**PSD95-proximal proteome of CA1 pyramidal neurons in 6-month-old wild-type mice (rows 1–247 of 494)**

An intrabody that recognises endogenous PSD95 was fused to TurboID, a biotin ligase that tags nearby proteins. The fusion was expressed in hippocampal CA1 pyramidal neurons of adult wild-type mice at a six-month timepoint. Streptavidin-captured proteins were compared with those labelled by an untargeted control TurboID, so enrichment reflects proximity to PSD95 at excitatory synapses.

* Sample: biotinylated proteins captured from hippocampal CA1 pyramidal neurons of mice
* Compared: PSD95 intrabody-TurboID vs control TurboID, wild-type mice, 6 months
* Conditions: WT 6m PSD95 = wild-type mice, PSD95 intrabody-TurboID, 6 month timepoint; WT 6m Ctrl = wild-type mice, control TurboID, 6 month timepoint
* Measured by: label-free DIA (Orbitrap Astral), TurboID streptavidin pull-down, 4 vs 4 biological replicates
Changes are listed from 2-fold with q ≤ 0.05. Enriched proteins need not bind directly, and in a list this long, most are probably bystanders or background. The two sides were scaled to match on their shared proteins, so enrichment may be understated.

Of 6656 proteins compared, 494 were enriched.

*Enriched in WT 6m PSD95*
Symbol,Protein name,Factor,Same direction in
Adgrb1,Adhesion G protein-coupled receptor B1,14x,4/4
Prr7,Proline-rich protein 7,10x,4/4
Shisa9,Protein shisa-9,10x,4/4
Cdkl5,Cyclin-dependent kinase-like 5,10x,4/4
Dlg4,Disks large homolog 4,9.8x,4/4
Lrrc4b,Leucine-rich repeat-containing protein 4B,9.8x,4/4
Baiap2,BAR/IMD domain-containing adapter protein 2,9.6x,4/4
Arc,Activity-regulated cytoskeleton-associated protein,9.5x,4/4
Neto1,Neuropilin and tolloid-like protein 1,9.5x,4/4
Lrrc4c,Leucine-rich repeat-containing protein 4C,9.1x,4/4
Cacng3,Voltage-dependent calcium channel gamma-3 subunit,8.8x,4/4
Shisa7,Protein shisa-7,8.4x,4/4
Adgrb2,Adhesion G protein-coupled receptor B2,8.3x,4/4
Slitrk5,SLIT and NTRK-like protein 5,8.1x,4/4
Dlgap4,Disks large-associated protein 4,8x,4/4
Shisa6,Protein shisa-6,8x,4/4
Ifitm10,Interferon-induced transmembrane protein 10,7.9x,4/4
Neto2,Neuropilin and tolloid-like protein 2,7.7x,4/4
Dok6,Docking protein 6,7.5x,4/4
Ntrk3,NT-3 growth factor receptor,7.5x,4/4
Ccdc120,Coiled-coil domain-containing protein 120,7.3x,4/4
Iqsec2,IQ motif and SEC7 domain-containing protein 2,7.3x,4/4
Abtb3,Ankyrin repeat- and BTB/POZ domain-containing protein 3,7.3x,4/4
Adgra1,Adhesion G protein-coupled receptor A1,7.1x,4/4
Cacng8,Voltage-dependent calcium channel gamma-8 subunit,7.1x,4/4
Dusp10,Dual specificity protein phosphatase 10,7.1x,4/4
Lrrtm2,Leucine-rich repeat transmembrane neuronal protein 2,6.7x,4/4
Erbb4,Receptor tyrosine-protein kinase erbB-4,6.5x,4/4
Adgrb3,Adhesion G protein-coupled receptor B3,6.5x,4/4
Ildr2,Immunoglobulin-like domain-containing receptor 2,6.4x,4/4
Dab2ip,Disabled homolog 2-interacting protein,6.3x,4/4
Epb41l4b,Band 4.1-like protein 4B,6.2x,4/4
Stox2,Storkhead-box protein 2,6.2x,4/4
Dlgap3,Disks large-associated protein 3,6.2x,4/4
Anks1b,Ankyrin repeat and sterile alpha motif domain-containing protein 1B,6.1x,4/4
Cacng2,Voltage-dependent calcium channel gamma-2 subunit,6x,4/4
Fnbp1l,Formin-binding protein 1-like,5.9x,4/4
Frs3,Fibroblast growth factor receptor substrate 3,5.9x,4/4
Pelp1,"Proline-, glutamic acid- and leucine-rich protein 1",5.9x,4/4
Lrrc4,Leucine-rich repeat-containing protein 4,5.7x,4/4
Dlg2,Disks large homolog 2,5.7x,4/4
Ppp1r16b,Protein phosphatase 1 regulatory inhibitor subunit 16B,5.6x,4/4
Lrrtm1,Leucine-rich repeat transmembrane neuronal protein 1,5.6x,4/4
Syngap1,Ras/Rap GTPase-activating protein SynGAP,5.6x,4/4
Kcnj4,Inward rectifier potassium channel 4,5.5x,4/4
Nlgn1,Neuroligin-1,5.5x,4/4
Nlgn2,Neuroligin-2,5.5x,4/4
Gsg1l,Germ cell-specific gene 1-like protein,5.3x,4/4
Nyap1,Neuronal tyrosine-phosphorylated phosphoinositide-3-kinase adapter 1,5.3x,4/4
Cit,Citron Rho-interacting kinase,5.3x,4/4
Spata2,Spermatogenesis-associated protein 2,5.2x,4/4
Grin2a,"Glutamate receptor ionotropic, NMDA 2A",5.2x,4/4
Hunk,Hormonally up-regulated neu tumor-associated kinase,5.2x,4/4
Elfn2,Protein phosphatase 1 regulatory subunit 29,5.2x,4/4
Dnajb5,DnaJ homolog subfamily B member 5,5.1x,4/4
Fam81a,Protein FAM81A,5.1x,4/4
Gria4,Glutamate receptor 4,5x,4/4
Ajap1,Adherens junction-associated protein 1,4.9x,4/4
Nck2,Cytoplasmic protein NCK2,4.9x,4/4
Frmpd4,FERM and PDZ domain-containing protein 4,4.9x,4/4
Dlgap2,Disks large-associated protein 2,4.8x,4/4
Grid2,"Glutamate receptor ionotropic, delta-2",4.8x,4/4
Elfn1,Protein ELFN1,4.7x,4/4
Adam22,Disintegrin and metalloproteinase domain-containing protein 22,4.7x,4/4
Lrrtm4,Leucine-rich repeat transmembrane neuronal protein 4,4.7x,4/4
Crbn,Protein cereblon,4.7x,4/4
Ctdsp2,Carboxy-terminal domain RNA polymerase II polypeptide A small phosphatase 2,4.7x,4/4
Cnksr2,Connector enhancer of kinase suppressor of ras 2,4.6x,4/4
Zdhhc8,Palmitoyltransferase ZDHHC8,4.5x,4/4
Plppr4,Phospholipid phosphatase-related protein type 4,4.5x,4/4
Grin2b,"Glutamate receptor ionotropic, NMDA 2B",4.5x,4/4
Cacng7,Voltage-dependent calcium channel gamma-7 subunit,4.5x,4/4
Dact3,Dapper homolog 3,4.4x,4/4
Anks1a,Ankyrin repeat and SAM domain-containing protein 1A,4.4x,4/4
Grin2d,"Glutamate receptor ionotropic, NMDA 2D",4.4x,4/4
Prag1,Inactive tyrosine-protein kinase PRAG1,4.4x,4/4
Kcna2,Potassium voltage-gated channel subfamily A member 2,4.3x,4/4
Tanc1,Protein TANC1,4.3x,4/4
Cyth2,Cytohesin-2,4.2x,4/4
Il1rapl1,Interleukin-1 receptor accessory protein-like 1,4.2x,4/4
Shank3,SH3 and multiple ankyrin repeat domains protein 3,4.2x,4/4
Dlgap1,Disks large-associated protein 1,4.1x,4/4
Slitrk4,SLIT and NTRK-like protein 4,4.1x,4/4
Psd,PH and SEC7 domain-containing protein 1,4.1x,4/4
Adgrl2,Adhesion G protein-coupled receptor L2,4x,4/4
Frmpd3,,3.9x,4/4
Gria2,Glutamate receptor 2,3.9x,4/4
Prickle1,Prickle-like protein 1,3.9x,4/4
Hyls1,Centriolar and ciliogenesis-associated protein HYLS1,3.9x,4/4
Lzts3,Leucine zipper putative tumor suppressor 3,3.9x,4/4
Senp3,Sentrin-specific protease 3,3.9x,4/4
Cpne8,Copine-8,3.9x,4/4
Slitrk3,SLIT and NTRK-like protein 3,3.9x,4/4
Flrt2,Leucine-rich repeat transmembrane protein FLRT2,3.8x,4/4
Gabra2,Gamma-aminobutyric acid receptor subunit alpha-2,3.8x,4/4
Grik2,"Glutamate receptor ionotropic, kainate 2",3.7x,4/4
Slitrk2,SLIT and NTRK-like protein 2,3.7x,4/4
Cpeb1,Cytoplasmic polyadenylation element-binding protein 1,3.7x,4/4
Pkp2,Plakophilin-2,3.7x,4/4
Ablim1,Actin-binding LIM protein 1,3.7x,4/4
Tex10,Testis-expressed protein 10,3.6x,4/4
Csmd3,CUB and sushi domain-containing protein 3,3.6x,4/4
Dlg3,Disks large homolog 3,3.6x,4/4
Lats2,Serine/threonine-protein kinase LATS2,3.5x,4/4
Tamalin,General receptor for phosphoinositides 1-associated scaffold protein,3.5x,4/4
Usp31,,3.5x,4/4
Cyth3,Cytohesin-3,3.5x,4/4
Shank1,SH3 and multiple ankyrin repeat domains protein 1,3.5x,4/4
N4bp3,NEDD4-binding protein 3,3.5x,4/4
Rasal2,,3.4x,4/4
Dtx3,Probable E3 ubiquitin-protein ligase DTX3,3.4x,4/4
Plekhg1,,3.4x,4/4
Trim9,E3 ubiquitin-protein ligase TRIM9,3.4x,4/4
Peli1,E3 ubiquitin-protein ligase pellino homolog 1,3.4x,4/4
Nck1,SH2/SH3 adapter protein Nck1,3.4x,4/4
Tnik,Traf2 and NCK-interacting protein kinase,3.4x,4/4
Grin1,"Glutamate receptor ionotropic, NMDA 1",3.4x,4/4
Plppr3,Phospholipid phosphatase-related protein type 3,3.4x,4/4
Grid1,"Glutamate receptor ionotropic, delta-1",3.4x,4/4
Dmac1,Distal membrane-arm assembly complex protein 1,3.3x,4/4
B630019K06Rik,Uncharacterized protein,3.3x,4/4
Ablim3,Actin-binding LIM protein 3,3.3x,4/4
Arhgap39,Rho GTPase-activating protein 39,3.3x,4/4
Tulp4,Tubby-related protein 4,3.3x,4/4
Prickle2,Prickle-like protein 2,3.3x,4/4
Gria1,Glutamate receptor 1,3.2x,4/4
Kalrn,Kalirin,3.2x,4/4
Unc5a,Netrin receptor UNC5A,3.2x,4/4
Tanc2,Protein TANC2,3.2x,4/4
Pcdh19,Protocadherin-19,3.2x,4/4
Ulk2,Serine/threonine-protein kinase ULK2,3.2x,4/4
Jagn1,Protein jagunal homolog 1,3.2x,4/4
Csnk1e,Casein kinase I isoform epsilon,3.2x,4/4
Dlg1,Disks large homolog 1,3.2x,4/4
Kcna4,Potassium voltage-gated channel subfamily A member 4,3.1x,4/4
Peak1,Inactive tyrosine-protein kinase PEAK1,3.1x,4/4
Vxn,Vexin,3.1x,4/4
Alg10b,"Dol-P-Glc:Glc(2)Man(9)GlcNAc(2)-PP-Dol alpha-1,2-glucosyltransferase",3.1x,4/4
Il1rap,Interleukin-1 receptor accessory protein,3.1x,4/4
Plppr2,Phospholipid phosphatase-related protein type 2,3.1x,4/4
Shc3,SHC-transforming protein 3,3.1x,4/4
Ankrd50,,3.1x,4/4
Gabra3,Gamma-aminobutyric acid receptor subunit alpha-3,3.1x,4/4
Shb,SH2 domain-containing adapter protein B,3.1x,4/4
Gabrb2,Gamma-aminobutyric acid receptor subunit beta-2,3x,4/4
Tlcd3b,Ceramide synthase,3x,4/4
Gria3,Glutamate receptor 3,3x,4/4
Htr1f,5-hydroxytryptamine receptor 1F,3x,4/4
Asic1,Acid-sensing ion channel 1,3x,4/4
Plppr5,Phospholipid phosphatase-related protein type 5,3x,4/4
Mink1,Misshapen-like kinase 1,3x,4/4
Cc2d1a,Coiled-coil and C2 domain-containing protein 1A,3x,4/4
Jcad,Junctional cadherin 5-associated protein,3x,4/4
Rcan2,Calcipressin-2,3x,4/4
Mafk,Transcription factor MafK,3x,4/4
Higd1a,"HIG1 domain family member 1A, mitochondrial",3x,4/4
Tmem256,Transmembrane protein 256,2.9x,4/4
Iqsec1,IQ motif and SEC7 domain-containing protein 1,2.9x,4/4
Igtp,Immunity-related GTPase family M protein 3,2.9x,4/4
Tomm22,Mitochondrial import receptor subunit TOM22 homolog,2.9x,4/4
Nyap2,Neuronal tyrosine-phosphorylated phosphoinositide-3-kinase adapter 2,2.9x,4/4
G6pc3,Glucose-6-phosphatase 3,2.9x,4/4
Ndfip1,NEDD4 family-interacting protein 1,2.9x,4/4
Minar1,Major intrinsically disordered Notch2-binding receptor 1,2.9x,4/4
Dgki,Diacylglycerol kinase iota,2.8x,4/4
Nfx1,Transcriptional repressor NF-X1,2.8x,4/4
Ube2e3,Ubiquitin-conjugating enzyme E2 E3,2.8x,4/4
Orai2,Protein orai-2,2.8x,4/4
Ralgps1,Ras-specific guanine nucleotide-releasing factor RalGPS1,2.8x,4/4
Mboat7,Membrane-bound acylglycerophosphatidylinositol O-acyltransferase MBOAT7,2.8x,4/4
Sh3rf1,E3 ubiquitin-protein ligase SH3RF1,2.8x,4/4
Sh3kbp1,SH3 domain-containing kinase-binding protein 1,2.8x,4/4
Sstr3,Somatostatin receptor type 3,2.8x,4/4
Mib2,E3 ubiquitin-protein ligase MIB2,2.8x,4/4
Slco3a1,Solute carrier organic anion transporter family member 3A1,2.8x,4/4
Sipa1l3,Signal-induced proliferation-associated 1-like protein 3,2.8x,4/4
Dock4,Dedicator of cytokinesis protein 4,2.8x,4/4
Gpr37l1,G-protein coupled receptor 37-like 1,2.8x,4/4
Sorcs3,VPS10 domain-containing receptor SorCS3,2.7x,4/4
Ssr3,Translocon-associated protein subunit gamma,2.7x,4/4
Slc6a6,Sodium- and chloride-dependent taurine transporter,2.7x,4/4
Map4k3,Mitogen-activated protein kinase kinase kinase kinase 3,2.7x,4/4
Adora1,Adenosine receptor A1,2.7x,4/4
Dock3,Dedicator of cytokinesis protein 3,2.7x,4/4
Gabrb1,Gamma-aminobutyric acid receptor subunit beta-1,2.7x,4/4
Plekha2,Pleckstrin homology domain-containing family A member 2,2.7x,4/4
Sh3rf3,E3 ubiquitin-protein ligase SH3RF3,2.7x,4/4

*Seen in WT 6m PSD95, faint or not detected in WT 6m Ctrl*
Symbol,Protein name,Replicates detected
Il1rapl2,X-linked interleukin-1 receptor accessory protein-like 2,4/4
Tmem260,Protein O-mannosyl-transferase TMEM260,4/4
Dyrk2,Dual specificity tyrosine-phosphorylation-regulated kinase 2,4/4
Gab3,GRB2-associated-binding protein 3,4/4
Neu3,Sialidase-3,4/4
Slc30a4,Probable proton-coupled zinc antiporter SLC30A4,4/4
Cdk5r1,Cyclin-dependent kinase 5 activator 1,4/4
Slc38a10,Solute carrier family 38 member 10,4/4
Pigo,"GPI ethanolamine phosphate transferase 3, catalytic subunit",4/4
Gabrd,Gamma-aminobutyric acid receptor subunit delta,4/4
Frmd5,FERM domain-containing protein 5,4/4
Alk,ALK tyrosine kinase receptor,4/4
Vangl2,Vang-like protein 2,4/4
Grik4,"Glutamate receptor ionotropic, kainate 4",4/4
Gga2,ADP-ribosylation factor-binding protein GGA2,4/4
Erg28,Ergosterol biosynthetic protein 28 homolog,4/4
Tspan6,Tetraspanin-6,4/4
Smurf2,E3 ubiquitin-protein ligase SMURF2,4/4
Derl2,Derlin-2,4/4
Dhcr24,Delta(24)-sterol reductase,4/4
Cep85l,Centrosomal protein of 85 kDa-like,4/4
Aph1a,Gamma-secretase subunit APH-1A,4/4
Usp53,Ubiquitin carboxyl-terminal hydrolase 53,4/4
Amn1,Protein AMN1 homolog,4/4
Gpbp1l1,Vasculin-like protein 1,4/4
Chka,Choline kinase alpha,4/4
Slc38a7,Sodium-coupled neutral amino acid transporter 7,4/4
Spg21,Maspardin,4/4
Axin2,Axin-2,4/4
Sav1,Protein salvador homolog 1,4/4
Zdhhc2,Palmitoyltransferase ZDHHC2,4/4
Crcp,DNA-directed RNA polymerase III subunit RPC9,4/4
Mfsd3,Major facilitator superfamily domain-containing protein 3,4/4
Tchp,Trichoplein keratin filament-binding protein,4/4
Tmem185a,Transmembrane protein 185A,4/4
Gpsm2,G-protein-signaling modulator 2,4/4
S100pbp,S100P-binding protein,4/4
Spred3,"Sprouty-related, EVH1 domain-containing protein 3",4/4
Usp2,Ubiquitin carboxyl-terminal hydrolase 2,4/4
Pdzrn3,E3 ubiquitin-protein ligase PDZRN3,4/4
Camk1g,Calcium/calmodulin-dependent protein kinase type 1G,4/4
Ube2ql1,Ubiquitin-conjugating enzyme E2Q-like protein 1,4/4
Sbk1,Serine/threonine-protein kinase SBK1,4/4
Sorcs1,VPS10 domain-containing receptor SorCS1,4/4
Katnip,Katanin-interacting protein,4/4
Slc36a1,Proton-coupled amino acid transporter 1,4/4
Tmem132c,Transmembrane protein 132C,4/4
Adra2c,Alpha-2C adrenergic receptor,4/4
Cemip2,Cell surface hyaluronidase,4/4
Abhd17c,Alpha/beta hydrolase domain-containing protein 17C,4/4
Slc27a2,Long-chain fatty acid transport protein 2,4/4
Rorb,Nuclear receptor ROR-beta,4/4
Tmem161a,Transmembrane protein 161A,4/4
Klhl15,Kelch-like protein 15,4/4
Map10,Microtubule-associated protein 10,4/4
Ptprt,Receptor-type tyrosine-protein phosphatase T,4/4
Rps6ka3,Ribosomal protein S6 kinase alpha-3,4/4
Unkl,Putative E3 ubiquitin-protein ligase UNKL,4/4
Aig1,Androgen-induced gene 1 protein,4/4
Smad2,Mothers against decapentaplegic homolog 2,4/4

The top proteins include adhesion GPCRs (Adgrb1, Adgrb2, Adgrb3, Adgra1), the kainate-receptor auxiliary subunits Neto1 and Neto2, AMPA-receptor regulators of the Shisa and TARP families, and receptor tyrosine kinases Ntrk3 and Erbb4. All are characteristic of excitatory postsynaptic membranes.